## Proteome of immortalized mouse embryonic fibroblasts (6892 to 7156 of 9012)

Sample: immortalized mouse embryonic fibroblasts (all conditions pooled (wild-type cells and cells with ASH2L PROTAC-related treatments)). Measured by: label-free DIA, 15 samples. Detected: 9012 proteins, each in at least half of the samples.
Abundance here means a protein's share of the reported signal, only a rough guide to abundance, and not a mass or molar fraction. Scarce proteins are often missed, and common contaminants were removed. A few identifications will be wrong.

| gene | protein name | abundance (ppm) | seen in |
| --- | --- | --- | --- |
| Nuf2 | Kinetochore protein Nuf2 | 2.9 | 15/15 |
| Topbp1 | DNA topoisomerase 2-binding protein 1 | 2.9 | 15/15 |
| Baz2b | Bromodomain adjacent to zinc finger domain protein 2B | 2.9 | 15/15 |
| Atg14 | Beclin 1-associated autophagy-related key regulator | 2.9 | 15/15 |
| Nudt14 | Uridine diphosphate glucose pyrophosphatase NUDT14 | 2.9 | 15/15 |
| Lpin2 | Phosphatidate phosphatase LPIN2 | 2.9 | 15/15 |
| Dyrk1b | Dual specificity tyrosine-phosphorylation-regulated kinase 1B | 2.9 | 13/15 |
| Fam118a | Protein FAM118A | 2.9 | 15/15 |
| Cbx8 | Chromobox protein homolog 8 | 2.9 | 15/15 |
| Ctsh | Pro-cathepsin H | 2.9 | 15/15 |
| Bin3 | Bridging integrator 3 | 2.9 | 15/15 |
| Lyrm2 | LYR motif-containing protein 2 | 2.9 | 15/15 |
| Sirt1 | NAD-dependent protein deacetylase sirtuin-1 | 2.9 | 15/15 |
| Tbc1d7 | TBC1 domain family member 7 | 2.9 | 15/15 |
| Slc15a4 | Solute carrier family 15 member 4 | 2.8 | 15/15 |
| Dcaf10 | DDB1- and CUL4-associated factor 10 | 2.8 | 15/15 |
| Kdm3a | Lysine-specific demethylase 3A | 2.8 | 15/15 |
| Atg13 | Autophagy-related protein 13 | 2.8 | 15/15 |
| Itpkb | Kinase | 2.8 | 15/15 |
| Q9D9H8 | Mitochondrial protein C2orf69 homolog | 2.8 | 15/15 |
| Cdip1 | Cell death-inducing p53-target protein 1 | 2.8 | 12/15 |
| Spin1 | Spindlin-1 | 2.8 | 15/15 |
| Gmip | GEM-interacting protein | 2.8 | 15/15 |
| Tbc1d9 | TBC1 domain family member 9 | 2.8 | 15/15 |
| Irs1 | Insulin receptor substrate 1 | 2.8 | 15/15 |
| Dnal4 | Dynein axonemal light chain 4 | 2.8 | 15/15 |
| Mcrip2 | MAPK regulated corepressor interacting protein 2 | 2.8 | 15/15 |
| Gsta4 | Glutathione S-transferase A4 | 2.8 | 15/15 |
| Nfkbia | NF-kappa-B inhibitor alpha | 2.8 | 15/15 |
| Thap4 | Peroxynitrite isomerase THAP4 | 2.8 | 15/15 |
| Endod1 | Endonuclease domain-containing 1 protein | 2.8 | 15/15 |
| Ap5z1 | AP-5 complex subunit zeta-1 | 2.8 | 15/15 |
| Exoc6 | Exocyst complex component 6 | 2.8 | 15/15 |
| Med4 | Mediator of RNA polymerase II transcription subunit 4 | 2.8 | 15/15 |
| Aggf1 | Angiogenic factor with G patch and FHA domains 1 | 2.8 | 15/15 |
| Per1 | Period circadian protein homolog 1 | 2.8 | 15/15 |
| Yeats2 | YEATS domain-containing protein 2 | 2.8 | 15/15 |
| Hspa1l | Heat shock 70 kDa protein 1-like | 2.8 | 15/15 |
| Enpp1 | Ectonucleotide pyrophosphatase/phosphodiesterase family member 1 | 2.8 | 15/15 |
| Pde7a | High affinity 3',5'-cyclic-AMP phosphodiesterase 7A | 2.8 | 15/15 |
| Cinp | Cyclin-dependent kinase 2-interacting protein | 2.8 | 15/15 |
| Cpm | Carboxypeptidase M | 2.8 | 15/15 |
| Zfp869 | Zinc finger protein 869 | 2.8 | 15/15 |
| Hps1 | BLOC-3 complex member HPS1 | 2.8 | 15/15 |
| Arnt | Aryl hydrocarbon receptor nuclear translocator | 2.8 | 15/15 |
| Fam111a | Serine protease FAM111A | 2.8 | 15/15 |
| Rb1 | Retinoblastoma-associated protein | 2.8 | 15/15 |
| Med9 | Mediator of RNA polymerase II transcription subunit 9 | 2.8 | 15/15 |
| Shroom4 | Protein Shroom4 | 2.8 | 15/15 |
| Cobl | Protein cordon-bleu | 2.8 | 15/15 |
| Zcrb1 | Zinc finger CCHC-type and RNA-binding motif-containing protein 1 | 2.8 | 15/15 |
| Tsr3 | 18S rRNA aminocarboxypropyltransferase | 2.8 | 15/15 |
| Vamp5 | Vesicle-associated membrane protein 5 | 2.8 | 15/15 |
| Runx1 | Runt-related transcription factor 1 | 2.8 | 15/15 |
| Gtpbp3 | 5-taurinomethyluridine-[tRNA] synthase subunit GTPB3, mitochondrial | 2.8 | 15/15 |
| Slc37a4 | Solute carrier family 37 (Glucose-6-phosphate transporter), member 4 | 2.8 | 15/15 |
| Higd2a | HIG1 domain family member 2A | 2.8 | 15/15 |
| Oscp1 | Protein OSCP1 | 2.8 | 15/15 |
| Prxl2c | Peroxiredoxin-like 2C | 2.8 | 15/15 |
| Khdc4 | KH homology domain-containing protein 4 | 2.8 | 15/15 |
| Tada1 | Transcriptional adapter 1 | 2.8 | 15/15 |
| Btg1 | Protein BTG1 | 2.8 | 15/15 |
| Pik3r2 | Phosphatidylinositol 3-kinase regulatory subunit beta | 2.8 | 15/15 |
| Ssh3 | Protein phosphatase Slingshot homolog 3 | 2.8 | 15/15 |
| Tceal9 | Transcription elongation factor A protein-like 9 | 2.7 | 15/15 |
| Grem1 | Gremlin-1 | 2.7 | 15/15 |
| Prr14 | Proline-rich protein 14 | 2.7 | 15/15 |
| Tmem50b | Transmembrane protein 50B | 2.7 | 15/15 |
| Tti1 | TELO2-interacting protein 1 homolog | 2.7 | 15/15 |
| Malsu1 | Mitochondrial assembly of ribosomal large subunit protein 1 | 2.7 | 15/15 |
| C1galt1c1 | C1GALT1-specific chaperone 1 | 2.7 | 15/15 |
| Gas2l1 | GAS2-like protein 1 | 2.7 | 15/15 |
| Rrp36 | Ribosomal RNA processing protein 36 homolog | 2.7 | 15/15 |
| Fam110c | Protein FAM110C | 2.7 | 13/15 |
| Daglb | Diacylglycerol lipase-beta | 2.7 | 15/15 |
| Znf513 | Zinc finger protein 513 | 2.7 | 15/15 |
| Golm1 | Golgi membrane protein 1 | 2.7 | 15/15 |
| Slc5a7 | High affinity choline transporter 1 | 2.7 | 15/15 |
| Zfand3 | AN1-type zinc finger protein 3 | 2.7 | 15/15 |
| Fnbp4 | Formin-binding protein 4 | 2.7 | 15/15 |
| Arid4a | AT-rich interactive domain-containing protein 4A | 2.7 | 15/15 |
| Tmem68 | DGAT1/2-independent enzyme synthesizing storage lipids | 2.7 | 15/15 |
| Ttyh3 | Protein tweety homolog 3 | 2.7 | 15/15 |
| Gnptg | N-acetylglucosamine-1-phosphotransferase subunit gamma | 2.7 | 15/15 |
| Tmem45a | Transmembrane protein 45A | 2.7 | 15/15 |
| Entpd6 | Ectonucleoside triphosphate diphosphohydrolase 6 | 2.7 | 15/15 |
| Mterf2 | Transcription termination factor 2, mitochondrial | 2.7 | 15/15 |
| Bbs4 | BBSome complex member BBS4 | 2.7 | 10/15 |
| Rttn | Rotatin | 2.7 | 15/15 |
| Pknox1 | Homeobox protein PKNOX1 | 2.7 | 15/15 |
| Mgat4b | Alpha-1,3-mannosyl-glycoprotein 4-beta-N-acetylglucosaminyltransferase B | 2.7 | 15/15 |
| R3hdm2 | R3H domain-containing protein 2 | 2.7 | 15/15 |
| Klhl25 | Kelch-like protein 25 | 2.7 | 15/15 |
| Trim37 | E3 ubiquitin-protein ligase TRIM37 | 2.7 | 15/15 |
| Pmepa1 | Protein TMEPAI | 2.7 | 15/15 |
| Ifnar2 | Interferon alpha/beta receptor 2 | 2.7 | 15/15 |
| Lmtk2 | Serine/threonine-protein kinase LMTK2 | 2.7 | 15/15 |
| Plcd3 | 1-phosphatidylinositol 4,5-bisphosphate phosphodiesterase delta-3 | 2.7 | 15/15 |
| Etv3 | ETS translocation variant 3 | 2.7 | 15/15 |
| Ska2 | SKA complex subunit 2 | 2.6 | 15/15 |
| Coq3 | Ubiquinone biosynthesis O-methyltransferase, mitochondrial | 2.6 | 15/15 |
| Chek2 | Serine/threonine-protein kinase Chk2 | 2.6 | 15/15 |
| Gmnn | Geminin | 2.6 | 15/15 |
| Miga2 | Mitoguardin 2 | 2.6 | 15/15 |
| Fbxo33 | F-box only protein 33 | 2.6 | 15/15 |
| Tgfbr3 | Transforming growth factor beta receptor type 3 | 2.6 | 15/15 |
| Cdkn1c | Cyclin-dependent kinase inhibitor 1C | 2.6 | 15/15 |
| Slc35c1 | GDP-fucose transporter 1 | 2.6 | 15/15 |
| Slc25a15 | Mitochondrial ornithine transporter 1 | 2.6 | 15/15 |
| Fbrs | Probable fibrosin-1 | 2.6 | 15/15 |
| Snx21 | Sorting nexin-21 | 2.6 | 15/15 |
| Clasrp | CLK4-associating serine/arginine rich protein | 2.6 | 15/15 |
| Slc9a8 | Sodium/hydrogen exchanger 8 | 2.6 | 15/15 |
| Ice2 | Little elongation complex subunit 2 | 2.6 | 15/15 |
| Rgs10 | Regulator of G-protein signaling 10 | 2.6 | 15/15 |
| Steap3 | Metalloreductase STEAP3 | 2.6 | 15/15 |
| Ctbs | Di-N-acetylchitobiase | 2.6 | 15/15 |
| Pclaf | PCNA-associated factor | 2.6 | 15/15 |
| Maob | Amine oxidase [flavin-containing] B | 2.6 | 13/15 |
| Med6 | Mediator of RNA polymerase II transcription subunit 6 | 2.6 | 15/15 |
| Smim14 | Small integral membrane protein 14 | 2.6 | 15/15 |
| Ferry3 | FERRY endosomal RAB5 effector complex subunit 3 | 2.6 | 15/15 |
| Rangrf | Ran guanine nucleotide release factor | 2.6 | 15/15 |
| Maff | Transcription factor MafF | 2.6 | 15/15 |
| Itpkc | Inositol-trisphosphate 3-kinase C | 2.6 | 15/15 |
| Mettl6 | tRNA N(3)-cytidine methyltransferase METTL6 | 2.6 | 15/15 |
| Srek1ip1 | Protein SREK1IP1 | 2.6 | 15/15 |
| Dmpk | Myotonin-protein kinase | 2.6 | 15/15 |
| Mplkip | M-phase-specific PLK1-interacting protein | 2.6 | 15/15 |
| Fkbpl | FK506-binding protein-like | 2.6 | 15/15 |
| Colec12 | Collectin-12 | 2.6 | 15/15 |
| Dnlz | DNL-type zinc finger protein | 2.6 | 15/15 |
| Casp7 | Caspase-7 | 2.6 | 15/15 |
| Fbxo25 | F-box only protein 25 | 2.6 | 15/15 |
| Xylt2 | Xylosyltransferase 2 | 2.6 | 15/15 |
| Ccnl2 | Cyclin-L2 | 2.5 | 15/15 |
| Scai | Protein SCAI | 2.5 | 15/15 |
| Zfp9 | Zinc finger protein 9 | 2.5 | 15/15 |
| Ppcdc | Phosphopantothenoylcysteine decarboxylase | 2.5 | 15/15 |
| Cbx4 | E3 SUMO-protein ligase CBX4 | 2.5 | 15/15 |
| Zc3hav1l | Zinc finger CCCH-type antiviral protein 1-like | 2.5 | 15/15 |
| Satb2 | DNA-binding protein SATB2 | 2.5 | 15/15 |
| Fam8a1 | Family with sequence similarity 8, member A1 | 2.5 | 15/15 |
| Dmd | Dystrophin | 2.5 | 15/15 |
| Atat1 | Alpha-tubulin N-acetyltransferase 1 | 2.5 | 15/15 |
| Asb8 | Ankyrin repeat and SOCS box protein 8 | 2.5 | 15/15 |
| Msl1 | Male-specific lethal 1 homolog | 2.5 | 15/15 |
| Acer3 | Alkaline ceramidase 3 | 2.5 | 15/15 |
| Zdhhc3 | Palmitoyltransferase ZDHHC3 | 2.5 | 15/15 |
| Ahi1 | Jouberin | 2.5 | 15/15 |
| Tm7sf3 | Transmembrane 7 superfamily member 3 | 2.5 | 15/15 |
| Tusc1 | Tumor suppressor candidate gene 1 protein homolog | 2.5 | 15/15 |
| Usp40 | Ubiquitin carboxyl-terminal hydrolase 40 | 2.5 | 15/15 |
| Agrn | Agrin | 2.5 | 15/15 |
| Tnfrsf11b | Tumor necrosis factor receptor superfamily member 11B | 2.5 | 15/15 |
| Lipe | Hormone-sensitive lipase | 2.5 | 15/15 |
| Xylb | Xylulose kinase | 2.5 | 15/15 |
| Tomm40l | Mitochondrial import receptor subunit TOM40B | 2.5 | 15/15 |
| Mbtps1 | Membrane-bound transcription factor site-1 protease | 2.5 | 15/15 |
| Robo2 | Roundabout homolog 2 | 2.5 | 15/15 |
| Yju2 | Splicing factor YJU2 | 2.5 | 15/15 |
| Marf1 | Meiosis regulator and mRNA stability factor 1 | 2.5 | 15/15 |
| Zdhhc21 | Palmitoyltransferase ZDHHC21 | 2.5 | 15/15 |
| Magee1 | Melanoma-associated antigen E1 | 2.5 | 15/15 |
| St7 | Suppressor of tumorigenicity 7 protein | 2.5 | 15/15 |
| Sac3d1 | SAC3 domain-containing protein 1 | 2.5 | 15/15 |
| Dgke | Diacylglycerol kinase epsilon | 2.5 | 15/15 |
| Pctp | Phosphatidylcholine transfer protein | 2.5 | 15/15 |
| Haghl | Hydroxyacylglutathione hydrolase-like protein | 2.5 | 15/15 |
| Lrrc58 | Leucine-rich repeat-containing protein 58 | 2.5 | 15/15 |
| Alg12 | Dol-P-Man:Man(7)GlcNAc(2)-PP-Dol alpha-1,6-mannosyltransferase | 2.5 | 15/15 |
| Cdkn2a | Tumor suppressor ARF | 2.5 | 15/15 |
| Fam219a | Protein FAM219A | 2.5 | 15/15 |
| Gab2 | GRB2-associated-binding protein 2 | 2.5 | 15/15 |
| Mcur1 | Mitochondrial calcium uniporter regulator 1 | 2.4 | 15/15 |
| Tbrg1 | Transforming growth factor beta regulator 1 | 2.4 | 15/15 |
| Kctd2 | BTB/POZ domain-containing protein KCTD2 | 2.4 | 15/15 |
| Nkiras1 | NF-kappa-B inhibitor-interacting Ras-like protein 1 | 2.4 | 13/15 |
| Ndrg2 | Protein NDRG2 | 2.4 | 15/15 |
| Ccnt2 | Cyclin-T2 | 2.4 | 15/15 |
| Asrgl1 | Isoaspartyl peptidase/L-asparaginase | 2.4 | 15/15 |
| Entpd7 | Ectonucleoside triphosphate diphosphohydrolase 7 | 2.4 | 15/15 |
| Scube3 | Signal peptide, CUB and EGF-like domain-containing protein 3 | 2.4 | 15/15 |
| Atxn3 | Ataxin-3 | 2.4 | 15/15 |
| Wipf2 | WAS/WASL-interacting protein family member 2 | 2.4 | 15/15 |
| Fbxo36 | F-box only protein 36 | 2.4 | 15/15 |
| Samd9l | Sterile alpha motif domain-containing protein 9-like | 2.4 | 15/15 |
| Galnt17 | Polypeptide N-acetylgalactosaminyltransferase 17 | 2.4 | 15/15 |
| Kif23 | Kinesin-like protein KIF23 | 2.4 | 15/15 |
| Cdc42ep5 | Cdc42 effector protein 5 | 2.4 | 15/15 |
| Ubald1 | UBA-like domain-containing protein 1 | 2.4 | 15/15 |
| F2r | Proteinase-activated receptor 1 | 2.4 | 15/15 |
| Slc25a36 | Solute carrier family 25 member 36 | 2.4 | 15/15 |
| Camkmt | Calmodulin-lysine N-methyltransferase | 2.4 | 15/15 |
| Chchd5 | Coiled-coil-helix-coiled-coil-helix domain-containing protein 5 | 2.4 | 15/15 |
| Tmcc1 | Transmembrane and coiled-coil domains protein 1 | 2.4 | 15/15 |
| Ccdc14 | Coiled-coil domain-containing protein 14 | 2.4 | 15/15 |
| Brms1l | Breast cancer metastasis-suppressor 1-like protein | 2.4 | 15/15 |
| Vps54 | Vacuolar protein sorting-associated protein 54 | 2.4 | 15/15 |
| Fktn | Ribitol-5-phosphate transferase FKTN | 2.4 | 15/15 |
| Pag1 | Phosphoprotein associated with glycosphingolipid-enriched microdomains 1 | 2.4 | 15/15 |
| Macc1 | Metastasis-associated in colon cancer protein 1 | 2.4 | 15/15 |
| Stxbp2 | Syntaxin-binding protein 2 | 2.4 | 15/15 |
| Rab27b | Ras-related protein Rab-27B | 2.4 | 15/15 |
| Ino80b | INO80 complex subunit B | 2.4 | 15/15 |
| Gca | Grancalcin | 2.4 | 15/15 |
| Slc6a15 | Sodium-dependent neutral amino acid transporter B(0)AT2 | 2.4 | 14/15 |
| Znf516 | Zinc finger protein 516 | 2.4 | 15/15 |
| Gmeb2 | Glucocorticoid modulatory element-binding protein 2 | 2.4 | 15/15 |
| Nav2 | Neuron navigator 2 | 2.4 | 15/15 |
| Airim | AFG2-interacting ribosome maturation factor | 2.4 | 15/15 |
| Usp45 | Ubiquitin carboxyl-terminal hydrolase 45 | 2.4 | 15/15 |
| Radil | Ras-associating and dilute domain-containing protein | 2.4 | 15/15 |
| Mtcl1 | Microtubule cross-linking factor 1 | 2.4 | 15/15 |
| Usp46 | Ubiquitin carboxyl-terminal hydrolase 46 | 2.4 | 15/15 |
| Tdp2 | Tyrosyl-DNA phosphodiesterase 2 | 2.4 | 15/15 |
| Ankrd39 | Ankyrin repeat domain-containing protein 39 | 2.4 | 15/15 |
| Saysd1 | SAYSvFN domain-containing protein 1 | 2.4 | 15/15 |
| Nynrin | Protein NYNRIN | 2.4 | 15/15 |
| Zkscan1 | Zinc finger protein with KRAB and SCAN domains 1 | 2.4 | 15/15 |
| Zmynd11 | Zinc finger MYND domain-containing protein 11 | 2.4 | 15/15 |
| Tmub1 | Transmembrane and ubiquitin-like domain-containing protein 1 | 2.4 | 15/15 |
| Slc38a7 | Sodium-coupled neutral amino acid transporter 7 | 2.4 | 15/15 |
| Mab21l2 | Protein mab-21-like 2 | 2.4 | 14/15 |
| Kif19b | Kinesin-like protein | 2.4 | 12/15 |
| Pigo | GPI ethanolamine phosphate transferase 3, catalytic subunit | 2.4 | 15/15 |
| Id3 | DNA-binding protein inhibitor ID-3 | 2.4 | 15/15 |
| Ttc17 | Tetratricopeptide repeat protein 17 | 2.3 | 15/15 |
| Cep97 | Centrosomal protein of 97 kDa | 2.3 | 15/15 |
| Ginm1 | Glycoprotein integral membrane protein 1 | 2.3 | 15/15 |
| F13a1 | Coagulation factor XIII A chain | 2.3 | 15/15 |
| Nsd2 | Histone-lysine N-methyltransferase NSD2 | 2.3 | 15/15 |
| Tlcd1 | TLC domain-containing protein 1 | 2.3 | 15/15 |
| Parl | Presenilin-associated rhomboid-like protein, mitochondrial | 2.3 | 15/15 |
| Mnt | Max-binding protein MNT | 2.3 | 15/15 |
| Shpk | Sedoheptulokinase | 2.3 | 15/15 |
| Kif22 | Kinesin-like protein KIF22 | 2.3 | 15/15 |
| Tmem267 | Transmembrane protein 267 | 2.3 | 15/15 |
| Snx24 | Sorting nexin-24 | 2.3 | 15/15 |
| Cyp4v2 | Cytochrome P450 4V2 | 2.3 | 15/15 |
| Cacna1c | Voltage-dependent L-type calcium channel subunit alpha-1C | 2.3 | 15/15 |
| Prnd | Prion-like protein doppel | 2.3 | 15/15 |
| Spag5 | Sperm-associated antigen 5 | 2.3 | 15/15 |
| Plekhb2 | Pleckstrin homology domain-containing family B member 2 | 2.3 | 15/15 |
| Afg2b | ATPase family gene 2 protein homolog B | 2.3 | 15/15 |
| Dip2c | Disco interacting protein 2 homolog C | 2.3 | 15/15 |
| Asf1b | Histone chaperone ASF1B | 2.3 | 15/15 |
| Met | Hepatocyte growth factor receptor | 2.3 | 15/15 |
| Rxrb | Retinoic acid receptor RXR-beta | 2.3 | 15/15 |
| Adamts12 | A disintegrin and metalloproteinase with thrombospondin motifs 12 | 2.3 | 15/15 |
| E2f7 | Transcription factor E2F7 | 2.3 | 15/15 |
| Rnf34 | E3 ubiquitin-protein ligase RNF34 | 2.3 | 15/15 |
| Mettl17 | Ribosome assembly protein METTL17, mitochondrial | 2.3 | 15/15 |
| Pomk | Protein O-mannose kinase | 2.3 | 15/15 |
| Dtx2 | Probable E3 ubiquitin-protein ligase DTX2 | 2.3 | 15/15 |
| Mindy2 | Ubiquitin carboxyl-terminal hydrolase MINDY-2 | 2.3 | 15/15 |
| Cntrob | Centrobin | 2.3 | 15/15 |
| Kxd1 | KxDL motif-containing protein 1 | 2.3 | 15/15 |
| Rmnd5b | E3 ubiquitin-protein transferase RMND5B | 2.3 | 15/15 |
| Cwf19l2 | CWF19-like protein 2 | 2.3 | 15/15 |
| Snx10 | Sorting nexin-10 | 2.3 | 15/15 |
| Bloc1s6 | Biogenesis of lysosome-related organelles complex 1 subunit 6 | 2.3 | 15/15 |
| Atp2b2 | Plasma membrane calcium-transporting ATPase 2 | 2.3 | 15/15 |
| C1qtnf5 | Complement C1q tumor necrosis factor-related protein 5 | 2.3 | 15/15 |
| Iqcj-Schip1 | IQCJ-SCHIP1 readthrough transcript protein | 2.3 | 15/15 |